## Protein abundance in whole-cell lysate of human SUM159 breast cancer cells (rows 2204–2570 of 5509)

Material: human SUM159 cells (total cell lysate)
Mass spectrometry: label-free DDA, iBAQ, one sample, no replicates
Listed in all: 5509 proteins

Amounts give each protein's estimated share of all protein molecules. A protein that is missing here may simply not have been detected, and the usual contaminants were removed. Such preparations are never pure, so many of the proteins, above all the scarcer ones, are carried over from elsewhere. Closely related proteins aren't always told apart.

MKKS: 37 ppm; DOHH: 37 ppm; SOAT1: 37 ppm; FKBP11: 36 ppm; ESYT2: 36 ppm; HDDC2: 36 ppm; NPTN: 36 ppm; DNAJB6: 36 ppm; PDRG1: 36 ppm; TMEM214: 36 ppm; M6PR: 36 ppm; SCO1: 36 ppm; TXN2: 36 ppm; TEX264: 36 ppm; CETN2: 36 ppm; FKBP14: 36 ppm; GAPVD1: 36 ppm; SWAP70: 36 ppm; SAMHD1: 36 ppm; PDE12: 36 ppm; NOL6: 36 ppm.
LRRC40: 36 ppm; SRRM2: 36 ppm; PPIL4: 36 ppm; LPP: 35 ppm; FAM120A: 35 ppm; ZNRF2: 35 ppm; PCK2: 35 ppm; TK1: 35 ppm; LARP4B: 35 ppm; LRPAP1: 35 ppm; PCYT2: 35 ppm; DNTTIP2: 35 ppm; FOXK1: 35 ppm; SUPT5H: 35 ppm; FHL3: 35 ppm; PRRC1: 35 ppm; NCK1: 35 ppm; CDK7: 35 ppm; UTP6: 35 ppm; TBC1D17: 35 ppm; CCDC158: 35 ppm.
COX6B1: 35 ppm; PYM1: 35 ppm; UCK2: 35 ppm; NSUN5: 35 ppm; TRMT6: 35 ppm; EMC6: 35 ppm; CENPV: 35 ppm; MRM1: 35 ppm; EIF4E2: 35 ppm; UBQLN2: 34 ppm; GNA13: 34 ppm; IMP3: 34 ppm; CORO7: 34 ppm; MAOA: 34 ppm; UBQLN4: 34 ppm; RMDN3: 34 ppm; GDA: 34 ppm; HEBP2: 34 ppm; TRIM5: 34 ppm; FKBP8: 34 ppm; UBE2H: 34 ppm.
PTRHD1: 34 ppm; ARHGAP18: 34 ppm; MRPS31: 34 ppm; RAB13: 34 ppm; EDC4: 34 ppm; MRPL49: 34 ppm; RAP2B: 34 ppm; PNPLA2: 34 ppm; THOC6: 34 ppm; KIF23: 34 ppm; CDK5RAP3: 34 ppm; KCNAB2: 34 ppm; RCN2: 34 ppm; PUM1: 34 ppm; PLGRKT: 34 ppm; GFPT2: 34 ppm; NUP133: 34 ppm; TOR1AIP1: 34 ppm; CWC15: 34 ppm; WRNIP1: 34 ppm; ANAPC7: 34 ppm.
YIF1A: 34 ppm; PTGR1: 34 ppm; EIF2B5: 33 ppm; NT5C: 33 ppm; IPO11: 33 ppm; PDS5A: 33 ppm; TRIR: 33 ppm; NECAP2: 33 ppm; SCAMP1: 33 ppm; ACOT1/ACOT2: 33 ppm; MAP2K3: 33 ppm; QTRT1: 33 ppm; NOP14: 33 ppm; ASMTL: 33 ppm; TXLNG: 33 ppm; PAK1IP1: 33 ppm; MPG: 33 ppm; NOP9: 33 ppm; CDK4: 33 ppm; UHRF1: 33 ppm; RPAP3: 33 ppm.
DERL1: 33 ppm; AAMP: 33 ppm; PPP2CA: 33 ppm; FOCAD: 33 ppm; ARL2BP: 33 ppm; MRPL46: 33 ppm; ALDH16A1: 33 ppm; CUTC: 33 ppm; GPX8: 33 ppm; USP15: 33 ppm; PWP2: 33 ppm; PRIM1: 33 ppm; TIMM9: 33 ppm; PPWD1: 33 ppm; PSMD10: 32 ppm; FAR1: 32 ppm; RING1: 32 ppm; FLII: 32 ppm; COA7: 32 ppm; PEX11B: 32 ppm; DCUN1D1: 32 ppm.
SEPTIN10: 32 ppm; CCDC43: 32 ppm; PPIC: 32 ppm; SCD: 32 ppm; DDX50: 32 ppm; EMC1: 32 ppm; TRMT1: 32 ppm; NHLRC2: 32 ppm; SH3KBP1: 32 ppm; PPIL3: 32 ppm; CCDC12: 32 ppm; METTL1: 32 ppm; MFAP1: 32 ppm; ARHGDIB: 32 ppm; TRMT61A: 32 ppm; DNAJC19: 32 ppm; CHP1: 32 ppm; TMEM160: 32 ppm; PRPSAP2: 32 ppm; RFK: 32 ppm; PNO1: 32 ppm.
P4HA1: 32 ppm; PPP1R18: 32 ppm; SLC27A4: 32 ppm; DCK: 32 ppm; MMGT1: 32 ppm; CASP1: 32 ppm; ABR: 32 ppm; RABAC1: 32 ppm; ELP1: 31 ppm; UTP4: 31 ppm; ROCK2: 31 ppm; SNAPIN: 31 ppm; BCS1L: 31 ppm; PIH1D1: 31 ppm; TMED4: 31 ppm; TMED1: 31 ppm; ELP3: 31 ppm; CHCHD4: 31 ppm; GET4: 31 ppm; UTP14A: 31 ppm; INIP: 31 ppm.
SREK1: 31 ppm; IAH1: 31 ppm; CSTF3: 31 ppm; PHF6: 31 ppm; RNMT: 31 ppm; SHMT1: 31 ppm; CTSA: 31 ppm; HDHD5: 31 ppm; GBF1: 31 ppm; DCTN6: 31 ppm; MRRF: 31 ppm; TFB1M: 31 ppm; TRAPPC2B/TRAPPC2: 31 ppm; TMA16: 31 ppm; MMUT: 31 ppm; HBS1L: 31 ppm; OSBP: 31 ppm; CASP3: 30 ppm; BPNT2: 30 ppm; SYPL1: 30 ppm; RAP2C: 30 ppm.
NEK7: 30 ppm; ABCD3: 30 ppm; MTHFD1L: 30 ppm; SDF2L1: 30 ppm; GCDH: 30 ppm; LGALS3BP: 30 ppm; DERA: 30 ppm; GNB4: 30 ppm; ERMP1: 30 ppm; CIAO2B: 30 ppm; GATD3: 30 ppm; RCOR1/RCOR3: 30 ppm; LSM1: 30 ppm; GBA1: 30 ppm; CHMP5: 30 ppm; LAMTOR2: 30 ppm; ENO2: 30 ppm; NUBP1: 30 ppm; DHX16: 30 ppm; PAPSS1: 30 ppm; RPP25L: 30 ppm.
TSG101: 30 ppm; NOP53: 30 ppm; NCBP2: 30 ppm; ADO: 30 ppm; ISOC2: 30 ppm; CA12: 29 ppm; PPP1R12A: 29 ppm; ATP1B1: 29 ppm; GIT1: 29 ppm; CARS2: 29 ppm; PDCL3: 29 ppm; GEMIN6: 29 ppm; MRPL55: 29 ppm; STXBP3: 29 ppm; ATP2B1/ATP2B2: 29 ppm; MCU: 29 ppm; WDR74: 29 ppm; IMP4: 29 ppm; CDC16: 29 ppm; PDCD2L: 29 ppm; SCO2: 29 ppm.
PTER: 29 ppm; RRP7A: 29 ppm; TBCD: 29 ppm; PLPBP: 29 ppm; DDAH1: 29 ppm; PPIE: 29 ppm; ADPRS: 29 ppm; SNX18: 29 ppm; RGS10: 29 ppm; PURA: 29 ppm; SUMF2: 29 ppm; MRPL2: 29 ppm; MBD3: 29 ppm; RAB31: 29 ppm; CEPT1: 29 ppm; SMARCC2: 29 ppm; TFB2M: 29 ppm; LSM14A: 29 ppm; TAPBP: 29 ppm; SLC23A2: 29 ppm; KDM1A: 28 ppm.
ZC3H14: 28 ppm; ORMDL2: 28 ppm; OTULINL: 28 ppm; UQCC1: 28 ppm; CAVIN3: 28 ppm; NUP50: 28 ppm; TPRKB: 28 ppm; ASCC1: 28 ppm; SMARCE1: 28 ppm; PRAF2: 28 ppm; PRCC: 28 ppm; SLK: 28 ppm; UBXN7: 28 ppm; ABHD11: 28 ppm; TM9SF2: 28 ppm; OGFR: 28 ppm; KYAT3: 28 ppm; RABEP1: 28 ppm; NAPG: 28 ppm; SCYL1: 28 ppm; MRPL35: 28 ppm.
SPAG9: 28 ppm; NUP54: 28 ppm; TMEM97: 28 ppm; DIPK1C: 28 ppm; NELFA: 28 ppm; QTRT2: 28 ppm; ITPK1: 28 ppm; NT5C3A: 28 ppm; POLD1: 28 ppm; PUS7: 28 ppm; CMC2: 28 ppm; ATP6AP2: 28 ppm; TSSC4: 28 ppm; DDX10: 28 ppm; SDAD1: 28 ppm; SHC1: 28 ppm; VPS4A: 27 ppm; NUP107: 27 ppm; DHODH: 27 ppm; YTHDC1: 27 ppm; NDUFB3: 27 ppm.
CYB5R1: 27 ppm; RAB23: 27 ppm; ACTR10: 27 ppm; SLC38A1: 27 ppm; SPC24: 27 ppm; INF2: 27 ppm; HAGH: 27 ppm; BROX: 27 ppm; KLC2: 27 ppm; TRNT1: 27 ppm; LIMA1: 27 ppm; ERI1: 27 ppm; NIF3L1: 27 ppm; SNX9: 27 ppm; DHX30: 27 ppm; SCARB2: 27 ppm; MAPKAPK2: 27 ppm; BST2: 27 ppm; PPHLN1: 27 ppm; GOSR1: 27 ppm; RDH13: 27 ppm.
COMMD2: 27 ppm; MZT2A/MZT2B: 27 ppm; CTNNB1: 27 ppm; SLC39A7: 27 ppm; RNASEH2A: 27 ppm; RMDN1: 27 ppm; GLG1: 27 ppm; PPP2R1B: 27 ppm; IGF2BP2: 27 ppm; PAPOLA: 27 ppm; FADD: 27 ppm; EI24: 27 ppm; FHOD1: 27 ppm; CCDC59: 26 ppm; CYBC1: 26 ppm; MYH14: 26 ppm; SNF8: 26 ppm; STT3B: 26 ppm; NUDT16: 26 ppm; PPP1R8: 26 ppm; STK10: 26 ppm.
ARMC1: 26 ppm; EMP3: 26 ppm; PYCR3: 26 ppm; HSD17B11: 26 ppm; CNOT1: 26 ppm; GNPDA2: 26 ppm; SETD7: 26 ppm; DNAAF5: 26 ppm; BDH1: 26 ppm; OGA: 26 ppm; CHMP6: 26 ppm; LUZP1: 26 ppm; TIMMDC1: 26 ppm; PLS1: 26 ppm; CPSF3: 26 ppm; MRPS11: 26 ppm; MSTO1: 26 ppm; RB1: 26 ppm; ARHGEF10: 26 ppm; EDC3: 26 ppm; CUL4A: 26 ppm.
RABL6: 26 ppm; TRAPPC5: 26 ppm; PLK1: 26 ppm; UBE2S: 26 ppm; CBX1: 26 ppm; ACYP1: 26 ppm; MT-ND4: 26 ppm; CCS: 26 ppm; AUP1: 26 ppm; RAB3GAP2: 26 ppm.